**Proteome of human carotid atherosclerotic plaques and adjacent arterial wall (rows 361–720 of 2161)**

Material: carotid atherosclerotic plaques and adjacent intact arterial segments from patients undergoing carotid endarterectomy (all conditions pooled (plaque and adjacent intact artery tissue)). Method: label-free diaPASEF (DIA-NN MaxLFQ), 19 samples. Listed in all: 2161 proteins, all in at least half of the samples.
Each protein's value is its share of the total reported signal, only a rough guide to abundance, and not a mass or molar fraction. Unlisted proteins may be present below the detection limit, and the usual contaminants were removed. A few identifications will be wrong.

rank	gene	name	amount (%)	seen_in
361	MAP4	Microtubule-associated protein 4	0.041	19/19
362	FKBP10	Peptidyl-prolyl cis-trans isomerase FKBP10	0.041	19/19
363	AK1	Adenylate kinase isoenzyme 1	0.041	19/19
364	NAGK	N-acetyl-D-glucosamine kinase	0.041	19/19
365	COTL1	Coactosin-like protein	0.041	19/19
366	YWHAG	14-3-3 protein gamma	0.041	19/19
367	HADHB	Trifunctional enzyme subunit beta, mitochondrial	0.041	19/19
368	NAPA	Alpha-soluble NSF attachment protein	0.04	18/19
369	CPXM2	Inactive carboxypeptidase-like protein X2	0.04	19/19
370	DDT	D-dopachrome decarboxylase	0.04	19/19
371	SORBS2	Sorbin and SH3 domain-containing protein 2	0.04	19/19
372	CLEC3B	Tetranectin	0.04	19/19
373	SYNPO	Synaptopodin	0.039	19/19
374	P0DOX7	Immunoglobulin kappa light chain	0.039	19/19
375	LAP3	Cytosol aminopeptidase	0.039	19/19
376	NAP1L1	Nucleosome assembly protein 1-like 1	0.039	19/19
377	BANF1	Barrier-to-autointegration factor	0.039	19/19
378	H4C1	Histone H4	0.039	19/19
379	PDIA6	Protein disulfide-isomerase A6	0.039	19/19
380	OMD	Osteomodulin	0.039	19/19
381	C2	Complement C2	0.038	19/19
382	ISLR	Immunoglobulin superfamily containing leucine-rich repeat protein	0.038	19/19
383	CD44	CD44 antigen	0.038	19/19
384	DDAH2	Putative hydrolase DDAH2	0.038	19/19
385	EEF1G	Elongation factor 1-gamma	0.038	19/19
386	ILK	Scaffold protein ILK	0.038	19/19
387	GBE1	1,4-alpha-glucan-branching enzyme	0.038	19/19
388	IDH1	Isocitrate dehydrogenase [NADP] cytoplasmic	0.038	19/19
389	LAMB2	Laminin subunit beta-2	0.038	19/19
390	YWHAB	14-3-3 protein beta/alpha	0.037	19/19
391	F9	Coagulation factor IX	0.037	19/19
392	PRKCSH	Glucosidase 2 subunit beta	0.037	19/19
393	FBLIM1	Filamin-binding LIM protein 1	0.037	18/19
394	ACTR1A	Alpha-centractin	0.037	19/19
395	TOM1	Target of Myb1 membrane trafficking protein	0.037	19/19
396	CTTN	Src substrate cortactin	0.037	19/19
397	ERP44	Endoplasmic reticulum resident protein 44	0.037	19/19
398	NME2P1	Putative nucleoside diphosphate kinase	0.037	19/19
399	EIF5A	Eukaryotic translation initiation factor 5A-1	0.037	19/19
400	SLC25A3	Solute carrier family 25 member 3	0.037	18/19
401	DYNC1H1	Cytoplasmic dynein 1 heavy chain 1	0.036	19/19
402	ARF3/ARF1	ADP-ribosylation factor 3	0.036	18/19
403	HPR	Haptoglobin-related protein	0.036	19/19
404	PLIN3	Perilipin-3	0.036	19/19
405	EFEMP2	EGF-containing fibulin-like extracellular matrix protein 2	0.036	19/19
406	CLIC4	Chloride intracellular channel protein 4	0.036	19/19
407	NIBAN1	Protein Niban 1	0.036	19/19
408	MYLK	Myosin light chain kinase, smooth muscle	0.036	19/19
409	ACTR3	Actin-related protein 3	0.036	19/19
410	PRKAR1A	cAMP-dependent protein kinase type I-alpha regulatory subunit	0.035	19/19
411	PICALM	Phosphatidylinositol-binding clathrin assembly protein	0.035	19/19
412	PSMA5	Proteasome subunit alpha type-5	0.035	19/19
413	IQGAP1	Ras GTPase-activating-like protein IQGAP1	0.035	19/19
414	CAT	Catalase	0.035	19/19
415	MDH1	Malate dehydrogenase, cytoplasmic	0.035	19/19
416	ALDH7A1	Alpha-aminoadipic semialdehyde dehydrogenase	0.035	19/19
417	PTBP1	Polypyrimidine tract-binding protein 1	0.035	19/19
418	IDH2	Isocitrate dehydrogenase [NADP], mitochondrial	0.034	19/19
419	NRP1	Neuropilin-1	0.034	19/19
420	AK3	GTP:AMP phosphotransferase AK3, mitochondrial	0.034	19/19
421	ACAN	Aggrecan core protein	0.034	19/19
422	SERPINB6	Serpin B6	0.034	19/19
423	PPP2R1A	Serine/threonine-protein phosphatase 2A 65 kDa regulatory subunit A alpha isoform	0.034	19/19
424	TMSB10	Thymosin beta-10	0.034	17/19
425	RAP1B/RAP1A	Ras-related protein Rap-1b	0.033	19/19
426	RAB5B	Ras-related protein Rab-5B	0.033	19/19
427	AKAP10	A-kinase anchor protein 10, mitochondrial	0.033	19/19
428	PGM1	Phosphoglucomutase-1	0.033	19/19
429	COL4A1	Collagen alpha-1(IV) chain	0.033	19/19
430	SNRPD3	Small nuclear ribonucleoprotein Sm D3	0.033	19/19
431	SEC23A	Protein transport protein Sec23A	0.033	18/19
432	VAV1	Proto-oncogene vav	0.033	16/19
433	PSMA2	Proteasome subunit alpha type-2	0.033	19/19
434	ADIRF	Adipogenesis regulatory factor	0.032	19/19
435	CCT5	T-complex protein 1 subunit epsilon	0.032	19/19
436	ANXA7	Annexin A7	0.032	19/19
437	SLC4A1	Band 3 anion transport protein	0.032	19/19
438	RAB5C	Ras-related protein Rab-5C	0.032	19/19
439	TGM2	Protein-glutamine gamma-glutamyltransferase 2	0.032	19/19
440	DYNLL1	Dynein light chain 1, cytoplasmic	0.032	18/19
441	FAH	Fumarylacetoacetase	0.032	19/19
442	SOD1	Superoxide dismutase [Cu-Zn]	0.032	19/19
443	BDH2	Dehydrogenase/reductase SDR family member 6	0.032	19/19
444	CRYZ	Quinone oxidoreductase	0.032	19/19
445	ITGA5	Integrin alpha-5	0.032	19/19
446	PARK7	Parkinson disease protein 7	0.032	19/19
447	RPS27A	Ubiquitin-ribosomal protein eS31 fusion protein	0.032	19/19
448	RHOA	Transforming protein RhoA	0.032	19/19
449	P0DOX8	Immunoglobulin lambda-1 light chain	0.031	19/19
450	PSMA6	Proteasome subunit alpha type-6	0.031	19/19
451	HNRNPA1	Heterogeneous nuclear ribonucleoprotein A1	0.031	19/19
452	ACTN2	Alpha-actinin-2	0.031	19/19
453	PLXDC2	Plexin domain-containing protein 2	0.031	19/19
454	IGKV3D-20/IGKV3-20	Immunoglobulin kappa variable 3D-20	0.031	19/19
455	CES1	Liver carboxylesterase 1	0.031	19/19
456	ECM1	Extracellular matrix protein 1	0.031	18/19
457	KLKB1	Plasma kallikrein	0.031	19/19
458	PCYOX1	Prenylcysteine oxidase 1	0.031	19/19
459	GYG1	Glycogenin-1	0.031	19/19
460	C1QTNF5	Complement C1q tumor necrosis factor-related protein 5	0.03	18/19
461	RCN1	Reticulocalbin-1	0.03	19/19
462	PAFAH1B2	Platelet-activating factor acetylhydrolase IB subunit alpha2	0.03	19/19
463	GPC4	Glypican-4	0.03	19/19
464	FLNC	Filamin-C	0.03	19/19
465	SELENBP1	Methanethiol oxidase	0.03	19/19
466	BASP1	Brain acid soluble protein 1	0.03	19/19
467	BLVRA	Biliverdin reductase A	0.03	19/19
468	ISYNA1	Inositol-3-phosphate synthase 1	0.03	19/19
469	GPC6	Glypican-6	0.03	18/19
470	FCGBP	IgGFc-binding protein	0.03	19/19
471	ALCAM	CD166 antigen	0.03	19/19
472	C8G	Complement component C8 gamma chain	0.03	19/19
473	CALM1/CALM2/CALM3	Calmodulin-1	0.03	19/19
474	PRDX4	Peroxiredoxin-4	0.03	19/19
475	PSMD7	26S proteasome non-ATPase regulatory subunit 7	0.03	19/19
476	MYH9	Myosin-9	0.03	19/19
477	TPD52L2	Tumor protein D54	0.03	19/19
478	RPLP2	Large ribosomal subunit protein P2	0.03	19/19
479	IGKV4-1	Immunoglobulin kappa variable 4-1	0.03	19/19
480	NAP1L4	Nucleosome assembly protein 1-like 4	0.029	19/19
481	C4B	Complement C4-B	0.029	18/19
482	AHCY	Adenosylhomocysteinase	0.029	19/19
483	EPHX1	Epoxide hydrolase 1	0.029	19/19
484	SORBS3	Vinexin	0.029	19/19
485	NDRG1	Protein NDRG1	0.029	19/19
486	ATP6V1B2	V-type proton ATPase subunit B, brain isoform	0.029	19/19
487	SERPINF2	Alpha-2-antiplasmin	0.029	19/19
488	LTA4H	Leukotriene A-4 hydrolase	0.029	19/19
489	C1orf198	Uncharacterized protein C1orf198	0.029	19/19
490	CORO1A	Coronin-1A	0.028	19/19
491	GGT5	Glutathione hydrolase 5 proenzyme	0.028	19/19
492	ACO2	Aconitate hydratase, mitochondrial	0.028	19/19
493	STIP1	Stress-induced-phosphoprotein 1	0.028	19/19
494	AHCYL1	S-adenosylhomocysteine hydrolase-like protein 1	0.028	16/19
495	CMPK1	UMP-CMP kinase	0.028	19/19
496	MYH11	Myosin-11	0.028	19/19
497	DDAH1	N(G),N(G)-dimethylarginine dimethylaminohydrolase 1	0.028	18/19
498	AK2	Adenylate kinase 2, mitochondrial	0.028	19/19
499	CAPN1	Calpain-1 catalytic subunit	0.028	19/19
500	YWHAH	14-3-3 protein eta	0.028	19/19
501	ANGPTL2	Angiopoietin-related protein 2	0.028	19/19
502	PGD	6-phosphogluconate dehydrogenase, decarboxylating	0.027	19/19
503	SAMHD1	Deoxynucleoside triphosphate triphosphohydrolase SAMHD1	0.027	19/19
504	DCTN2	Dynactin subunit 2	0.027	19/19
505	AKR7A2	Aflatoxin B1 aldehyde reductase member 2	0.027	19/19
506	PALLD	Palladin	0.027	19/19
507	PDLIM5	PDZ and LIM domain protein 5	0.027	19/19
508	SPARC	SPARC	0.027	18/19
509	RHOG	Rho-related GTP-binding protein RhoG	0.027	19/19
510	CD5L	CD5 antigen-like	0.027	17/19
511	SERPINA4	Kallistatin	0.027	19/19
512	LAMC1	Laminin subunit gamma-1	0.027	19/19
513	ATL3	Atlastin-3	0.026	19/19
514	PGAM1	Phosphoglycerate mutase 1	0.026	19/19
515	IAH1	Isoamyl acetate-hydrolyzing esterase 1 homolog	0.026	19/19
516	RTN4	Reticulon-4	0.026	18/19
517	TUBB6	Tubulin beta-6 chain	0.026	19/19
518	IGHV3-23	Immunoglobulin heavy variable 3-23	0.026	12/19
519	HSD17B12	Very-long-chain 3-oxoacyl-CoA reductase	0.026	19/19
520	DBNL	Drebrin-like protein	0.025	19/19
521	ESYT1	Extended synaptotagmin-1	0.025	19/19
522	GARS1	Glycine--tRNA ligase	0.025	19/19
523	RPS3A	Small ribosomal subunit protein eS1	0.025	18/19
524	FERMT3	Fermitin family homolog 3	0.025	19/19
525	GNG12	Guanine nucleotide-binding protein G(I)/G(S)/G(O) subunit gamma-12	0.025	19/19
526	OGDH	2-oxoglutarate dehydrogenase complex component E1	0.025	19/19
527	SEPTIN6	Septin-6	0.025	18/19
528	CAPZA2	F-actin-capping protein subunit alpha-2	0.025	19/19
529	ARPC5L	Actin-related protein 2/3 complex subunit 5-like protein	0.025	10/19
530	PYM1	Partner of Y14 and mago	0.025	14/19
531	VPS35	Vacuolar protein sorting-associated protein 35	0.025	19/19
532	EFHD1	EF-hand domain-containing protein D1	0.025	19/19
533	CD109	CD109 antigen	0.025	19/19
534	FLNB	Filamin-B	0.025	19/19
535	DEFA1/DEFA3	Neutrophil defensin 1	0.025	17/19
536	DNAH9	Dynein axonemal heavy chain 9	0.025	18/19
537	CTSL	Procathepsin L	0.025	19/19
538	UGGT1	UDP-glucose:glycoprotein glucosyltransferase 1	0.025	19/19
539	ADH5	Alcohol dehydrogenase class-3	0.025	19/19
540	ST13/ST13P5	Hsc70-interacting protein	0.025	17/19
541	ITGAM	Integrin alpha-M	0.025	19/19
542	GBP1	Guanylate-binding protein 1	0.025	17/19
543	SDHA	Succinate dehydrogenase [ubiquinone] flavoprotein subunit, mitochondrial	0.025	19/19
544	RO60	RNA-binding protein RO60	0.025	19/19
545	PRKG1	cGMP-dependent protein kinase 1	0.025	19/19
546	EEF1D	Elongation factor 1-delta	0.025	19/19
547	DLD	Dihydrolipoyl dehydrogenase, mitochondrial	0.024	19/19
548	LTBP4	Latent-transforming growth factor beta-binding protein 4	0.024	19/19
549	ERP29	Endoplasmic reticulum resident protein 29	0.024	19/19
550	CCT2	T-complex protein 1 subunit beta	0.024	19/19
551	TUBB3	Tubulin beta-3 chain	0.024	19/19
552	ACO1	Cytoplasmic aconitate hydratase	0.024	19/19
553	CYCS	Cytochrome c	0.024	19/19
554	PTGR1	Prostaglandin reductase 1	0.024	18/19
555	ACTR1B/ACTR1A	Beta-centractin	0.024	19/19
556	HPRT1	Hypoxanthine-guanine phosphoribosyltransferase	0.024	18/19
557	IGHV5-51	Immunoglobulin heavy variable 5-51	0.024	18/19
558	MYH10	Myosin-10	0.024	19/19
559	TXNRD1	Thioredoxin reductase 1, cytoplasmic	0.024	19/19
560	ATP6V1A	V-type proton ATPase catalytic subunit A	0.024	19/19
561	GLUD1	Glutamate dehydrogenase 1, mitochondrial	0.024	19/19
562	RPS7	Small ribosomal subunit protein eS7	0.024	19/19
563	HNRNPC	Heterogeneous nuclear ribonucleoproteins C1/C2	0.024	19/19
564	XPNPEP1	Xaa-Pro aminopeptidase 1	0.024	19/19
565	STX7	Syntaxin-7	0.024	19/19
566	MRC2	C-type mannose receptor 2	0.023	18/19
567	CBR1	Carbonyl reductase [NADPH] 1	0.023	19/19
568	CD9	CD9 antigen	0.023	18/19
569	HSD17B4	Peroxisomal multifunctional enzyme type 2	0.023	19/19
570	ITGA8	Integrin alpha-8	0.023	19/19
571	IGHV3-38	Probable non-functional immunoglobulin heavy variable 3-38	0.023	11/19
572	C11orf54	Ester hydrolase C11orf54	0.023	19/19
573	CSPG4	Chondroitin sulfate proteoglycan 4	0.023	19/19
574	ITGA3	Integrin alpha-3	0.023	19/19
575	LAMA4	Laminin subunit alpha-4	0.023	19/19
576	KRT8	Keratin, type II cytoskeletal 8	0.023	18/19
577	NPEPPS	Puromycin-sensitive aminopeptidase	0.023	19/19
578	SARNP	SAP domain-containing ribonucleoprotein	0.023	19/19
579	ATP5PD	ATP synthase peripheral stalk subunit d, mitochondrial	0.023	19/19
580	SFRP2	Secreted frizzled-related protein 2	0.023	18/19
581	CCT7	T-complex protein 1 subunit eta	0.023	19/19
582	C1S	Complement C1s subcomponent	0.022	19/19
583	ORM2	Alpha-1-acid glycoprotein 2	0.022	18/19
584	TUBB2A	Tubulin beta-2A chain	0.022	19/19
585	H1-4/H1-2	Histone H1.4	0.022	19/19
586	SERPINE2	Glia-derived nexin	0.022	19/19
587	CAPN2	Calpain-2 catalytic subunit	0.022	19/19
588	CD163	Scavenger receptor cysteine-rich type 1 protein M130	0.021	18/19
589	H6PD	GDH/6PGL endoplasmic bifunctional protein	0.021	18/19
590	KRT18	Keratin, type I cytoskeletal 18	0.021	19/19
591	CFI	Complement factor I	0.021	18/19
592	ITIH5	Inter-alpha-trypsin inhibitor heavy chain H5	0.021	19/19
593	RAB11A/RAB11B	Ras-related protein Rab-11A	0.021	19/19
594	JCHAIN	Immunoglobulin J chain	0.021	19/19
595	HAPLN3	Hyaluronan and proteoglycan link protein 3	0.021	19/19
596	SUMF2	Inactive C-alpha-formylglycine-generating enzyme 2	0.021	19/19
597	PFKL	ATP-dependent 6-phosphofructokinase, liver type	0.021	19/19
598	GLIPR2	Golgi-associated plant pathogenesis-related protein 1	0.021	19/19
599	DUSP3	Dual specificity protein phosphatase 3	0.021	19/19
600	FABP5	Fatty acid-binding protein 5	0.021	18/19
601	PPP1CA/PPP1CB	Serine/threonine-protein phosphatase PP1-alpha catalytic subunit	0.021	18/19
602	BCAM	Basal cell adhesion molecule	0.021	19/19
603	CAND1	Cullin-associated NEDD8-dissociated protein 1	0.021	18/19
604	UGP2	UTP--glucose-1-phosphate uridylyltransferase	0.021	19/19
605	PGM2	Phosphopentomutase	0.021	19/19
606	P3H1	Prolyl 3-hydroxylase 1	0.021	19/19
607	NUCB1	Nucleobindin-1	0.021	19/19
608	MINPP1	Multiple inositol polyphosphate phosphatase 1	0.021	17/19
609	SCP2	Sterol carrier protein 2	0.021	17/19
610	HEBP2	Heme-binding protein 2	0.021	19/19
611	XPO1	Exportin-1	0.021	18/19
612	CST3	Cystatin-C	0.021	18/19
613	ACADVL	Very long-chain specific acyl-CoA dehydrogenase, mitochondrial	0.02	19/19
614	ATP5MF	ATP synthase F(0) complex subunit f, mitochondrial	0.02	18/19
615	EIF3A	Eukaryotic translation initiation factor 3 subunit A	0.02	17/19
616	TMX1	Thioredoxin-related transmembrane protein 1	0.02	18/19
617	RUVBL1	RuvB-like 1	0.02	19/19
618	ERAP1	Endoplasmic reticulum aminopeptidase 1	0.02	19/19
619	BZW1	eIF5-mimic protein 2	0.02	15/19
620	RAC1	Ras-related C3 botulinum toxin substrate 1	0.02	19/19
621	C1RL	Complement C1r subcomponent-like protein	0.02	18/19
622	GSTM2	Glutathione S-transferase Mu 2	0.02	19/19
623	COL1A2	Collagen alpha-2(I) chain	0.02	19/19
624	GNA11/GNAQ	Guanine nucleotide-binding protein subunit alpha-11	0.02	19/19
625	CPB2	Carboxypeptidase B2	0.02	17/19
626	BAX	Apoptosis regulator BAX	0.02	19/19
627	PLOD1	Procollagen-lysine,2-oxoglutarate 5-dioxygenase 1	0.02	19/19
628	C7	Complement component C7	0.02	19/19
629	ATIC	Bifunctional purine biosynthesis protein ATIC	0.02	19/19
630	YWHAQ	14-3-3 protein theta	0.02	19/19
631	PSMD2	26S proteasome non-ATPase regulatory subunit 2	0.02	19/19
632	CARHSP1	Calcium-regulated heat-stable protein 1	0.02	19/19
633	SFPQ	Splicing factor, proline- and glutamine-rich	0.02	19/19
634	ARPC4	Actin-related protein 2/3 complex subunit 4	0.02	19/19
635	PCMT1	Protein-L-isoaspartate(D-aspartate) O-methyltransferase	0.02	19/19
636	PAFAH1B1	Platelet-activating factor acetylhydrolase IB subunit beta	0.02	19/19
637	COL1A1	Collagen alpha-1(I) chain	0.02	19/19
638	RBMX	RNA-binding motif protein, X chromosome	0.02	19/19
639	XRCC6	X-ray repair cross-complementing protein 6	0.02	19/19
640	PPP1R12B	Protein phosphatase 1 regulatory subunit 12B	0.02	18/19
641	GSR	Glutathione reductase, mitochondrial	0.02	19/19
642	PPP1CB	Serine/threonine-protein phosphatase PP1-beta catalytic subunit	0.019	17/19
643	ITGB2	Integrin beta-2	0.019	19/19
644	SHBG	Sex hormone-binding globulin	0.019	19/19
645	HSPA4	Heat shock 70 kDa protein 4	0.019	18/19
646	MAPK1	Mitogen-activated protein kinase 1	0.019	19/19
647	MYO1C	Unconventional myosin-Ic	0.019	19/19
648	CRIP2	Cysteine-rich protein 2	0.019	19/19
649	CLEC11A	C-type lectin domain family 11 member A	0.019	19/19
650	CORO1C	Coronin-1C	0.019	19/19
651	PGRMC1	Membrane-associated progesterone receptor component 1	0.019	19/19
652	GRB2	Growth factor receptor-bound protein 2	0.019	19/19
653	USP14	Ubiquitin carboxyl-terminal hydrolase 14	0.019	19/19
654	STAB1	Stabilin-1	0.019	19/19
655	SPTBN1	Spectrin beta chain, non-erythrocytic 1	0.019	19/19
656	NPM1	Nucleophosmin	0.019	17/19
657	ITGB5	Integrin beta-5	0.019	19/19
658	CCT4	T-complex protein 1 subunit delta	0.019	19/19
659	GSTM1	Glutathione S-transferase Mu 1	0.019	15/19
660	OSTF1	Osteoclast-stimulating factor 1	0.019	19/19
661	VASP	Vasodilator-stimulated phosphoprotein	0.019	19/19
662	TUFM	Elongation factor Tu, mitochondrial	0.019	18/19
663	DCN	Decorin	0.019	19/19
664	FN3K	Fructosamine-3-kinase	0.019	17/19
665	TXN	Thioredoxin	0.019	19/19
666	APEH	Acylamino-acid-releasing enzyme	0.019	19/19
667	COL8A1	Collagen alpha-1(VIII) chain	0.019	19/19
668	SERPINA10	Protein Z-dependent protease inhibitor	0.019	19/19
669	UBE2N	Ubiquitin-conjugating enzyme E2 N	0.018	19/19
670	CAST	Calpastatin	0.018	19/19
671	GLUL	Glutamine synthetase	0.018	17/19
672	PFKP	ATP-dependent 6-phosphofructokinase, platelet type	0.018	19/19
673	RBP4	Retinol-binding protein 4	0.018	19/19
674	LMNB1	Lamin-B1	0.018	18/19
675	ATP5F1C	ATP synthase F(1) complex subunit gamma, mitochondrial	0.018	19/19
676	FSCN1	Fascin	0.018	19/19
677	EMILIN1	EMILIN-1	0.018	19/19
678	GOT1	Aspartate aminotransferase, cytoplasmic	0.018	19/19
679	HMCN1	Hemicentin-1	0.018	19/19
680	ATP2B4	Plasma membrane calcium-transporting ATPase 4	0.018	18/19
681	DDX3X	ATP-dependent RNA helicase DDX3X	0.018	19/19
682	LAMA5	Laminin subunit alpha-5	0.018	19/19
683	LRG1	Leucine-rich alpha-2-glycoprotein	0.018	19/19
684	CSTB	Cystatin-B	0.018	19/19
685	NT5E	5'-nucleotidase	0.018	19/19
686	AK4	Adenylate kinase 4, mitochondrial	0.018	18/19
687	ACAT2	Acetyl-CoA acetyltransferase, cytosolic	0.018	19/19
688	MYOF	Myoferlin	0.018	19/19
689	RNPEP	Aminopeptidase B	0.018	19/19
690	QSOX1	Sulfhydryl oxidase 1	0.018	19/19
691	PDIA4	Protein disulfide-isomerase A4	0.018	19/19
692	VWF	von Willebrand factor	0.018	19/19
693	FKBP1A	Peptidyl-prolyl cis-trans isomerase FKBP1A	0.017	19/19
694	ARHGDIB	Rho GDP-dissociation inhibitor 2	0.017	19/19
695	MTAP	S-methyl-5'-thioadenosine phosphorylase	0.017	19/19
696	TRAP1	Heat shock protein 75 kDa, mitochondrial	0.017	19/19
697	MX1	Interferon-induced GTP-binding protein Mx1	0.017	19/19
698	PODN	Podocan	0.017	19/19
699	CALU	Calumenin	0.017	19/19
700	PNP	Purine nucleoside phosphorylase	0.017	19/19
701	NUDC	Nuclear migration protein nudC	0.017	19/19
702	OLA1	Obg-like ATPase 1	0.017	19/19
703	SSC5D	Soluble scavenger receptor cysteine-rich domain-containing protein SSC5D	0.017	19/19
704	YAP1	Transcriptional coactivator YAP1	0.017	19/19
705	SYNCRIP	Heterogeneous nuclear ribonucleoprotein Q	0.017	19/19
706	GNB1/GNB2	Guanine nucleotide-binding protein G(I)/G(S)/G(T) subunit beta-1	0.017	19/19
707	LYPLA1	Acyl-protein thioesterase 1	0.017	19/19
708	PHPT1	14 kDa phosphohistidine phosphatase	0.017	17/19
709	NAGA	Alpha-N-acetylgalactosaminidase	0.017	18/19
710	HYOU1	Hypoxia up-regulated protein 1	0.017	19/19
711	DLST	Dihydrolipoyllysine-residue succinyltransferase component of 2-oxoglutarate dehydrogenase complex, mitochondrial	0.017	18/19
712	SELENOM	Selenoprotein M	0.017	19/19
713	IGLC3	Immunoglobulin lambda constant 3	0.017	19/19
714	PYGL	Glycogen phosphorylase, liver form	0.017	19/19
715	ITGB3	Integrin beta-3	0.017	19/19
716	CD81	CD81 antigen	0.017	16/19
717	CAPNS1	Calpain small subunit 1	0.017	18/19
718	CLTA	Clathrin light chain A	0.017	18/19
719	MOGS	Mannosyl-oligosaccharide glucosidase	0.017	18/19
720	PDCD6IP	Programmed cell death 6-interacting protein	0.017	19/19